TFC3, Transcription factor tau 138 kDa subunit, Saccharomyces cerevisiae

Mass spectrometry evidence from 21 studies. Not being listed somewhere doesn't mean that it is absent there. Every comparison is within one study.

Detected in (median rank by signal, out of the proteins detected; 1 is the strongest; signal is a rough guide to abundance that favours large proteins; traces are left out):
  cultured cells — no. 2100 of 3700 (15 studies, middle half 1800 to 2500)

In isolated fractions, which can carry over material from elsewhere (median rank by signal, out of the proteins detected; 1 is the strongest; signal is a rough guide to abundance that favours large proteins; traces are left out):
  cultured cells, chromatin — no. 220 of 4300 (2 studies, 95 to 340)

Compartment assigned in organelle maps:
  nucleus — yeast cells

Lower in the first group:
  Zeocin vs untreated, in wild-type cells [chromatin fraction of alpha-factor G1-arrested Saccharomyces cerevisiae cells]: 2.6x (n=3)

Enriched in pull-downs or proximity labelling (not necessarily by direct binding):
  telomeric DNA bait vs control DNA bait pull-down [pull-downs with DNA baits from soluble protein extracts of wild-type Saccharomyces cerevisiae cells]: quantified only in telomere bait (n=4)

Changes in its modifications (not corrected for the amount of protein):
  S434 phosphorylation (P34111): 8 days of starvation vs exponential growth, both untreated [Saccharomyces cerevisiae cells grown in SD medium]: quantified only in day 8 untreated (n=3)
  S434 phosphorylation (P34111): starvation vs exponential growth [Saccharomyces cerevisiae BY4741 cells]: 48x higher (n=2)